**Equus caballus COL2A1 Collagen alpha-1(II) chain**

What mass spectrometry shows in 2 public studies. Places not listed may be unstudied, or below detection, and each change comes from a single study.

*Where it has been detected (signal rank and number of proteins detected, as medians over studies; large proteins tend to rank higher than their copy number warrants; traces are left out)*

- articular cartilage: #18 of 3000 (1 study)
- deep digital flexor tendon: #83 of 3900 (1 study)
- common digital extensor tendon: #110 of 3800 (1 study)
- superficial digital flexor tendon: #210 of 4600 (1 study)